# Staphylococcus aureus kdpC (Potassium-transporting ATPase KdpC subunit)

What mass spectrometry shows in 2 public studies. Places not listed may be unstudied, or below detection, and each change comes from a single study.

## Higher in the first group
• stationary phase vs exponential phase, in Staphylococcus aureus NCTC8325 cultures in Mueller-Hinton broth: 3x (n=4)

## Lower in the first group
• monensin-resistant mutant 2 vs susceptible parent strain, in Staphylococcus aureus USA300 JE2 strains grown in Mueller-Hinton broth: 6.4x (n=2)
• monensin-resistant mutant 3 vs susceptible parent strain, in Staphylococcus aureus USA300 JE2 strains grown in Mueller-Hinton broth: 3.8x (n=2)
• monensin-resistant mutant 4 vs susceptible parent strain, in Staphylococcus aureus USA300 JE2 strains grown in Mueller-Hinton broth: 3.4x (n=2)